# Liver proteome of microbiota-colonized versus germ-free mice fed borage oil

Livers from mice with a normal gut microbiota were compared with livers from germ-free mice, all fed a diet with borage oil as the fat source. Borage oil supplies gamma-linolenic acid, an omega-6 polyunsaturated fat. The comparison isolates what gut microbes contribute to the liver response to this fat.

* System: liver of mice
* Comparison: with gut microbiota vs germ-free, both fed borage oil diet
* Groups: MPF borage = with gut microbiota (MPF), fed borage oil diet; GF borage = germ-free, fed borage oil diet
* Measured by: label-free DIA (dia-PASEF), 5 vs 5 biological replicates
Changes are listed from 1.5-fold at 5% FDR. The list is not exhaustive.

Of 6432 proteins compared, 9 were higher and 9 lower in “MPF borage” than in “GF borage”.

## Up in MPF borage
id,protein,fold,q
P01878,Ig alpha chain C region,3.8x,0.002
Lpin1,Phosphatidate phosphatase LPIN1,3.1x,6e-05
Dnttip1,Deoxynucleotidyltransferase terminal-interacting protein 1,2.7x,0.01
Jchain,Immunoglobulin J chain,2.3x,0.001
Rpl36,Large ribosomal subunit protein eL36,1.9x,0.03
Herpud1,Homocysteine-responsive endoplasmic reticulum-resident ubiquitin-like domain member 1 protein,1.8x,0.03
S100a10,Protein S100-A10,1.8x,0.03
C1qb,Complement C1q subcomponent subunit B,1.6x,0.03
Wipi2,WD repeat domain phosphoinositide-interacting protein 2,1.5x,0.05

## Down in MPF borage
gene_name,description,fold,q
Ighm,Immunoglobulin heavy constant mu,3.7x,0.01
Cyp2c23,Cytochrome P450 2C44,1.9x,0.02
Cyp2c54,Cytochrome P450 2C54,1.9x,0.02
Cyp2c50,Cytochrome P450 2C50,1.9x,0.002
Cyp2c29,Cytochrome P450 2C29,1.7x,0.02
Cyp2c37,Cytochrome P450 2C37,1.7x,0.008
Cdo1,Cysteine dioxygenase type 1,1.6x,0.05
Pigr,Polymeric immunoglobulin receptor,1.6x,0.006
Lipa,Lysosomal acid lipase/cholesteryl ester hydrolase,1.5x,0.01

IgA heavy chain and J chain are higher in colonized mice, as expected because gut microbes drive IgA production. Immunoglobulin heavy constant mu and several Cyp2c cytochrome P450s are lower. The liver holds blood, so some immunoglobulin signal may come from circulation.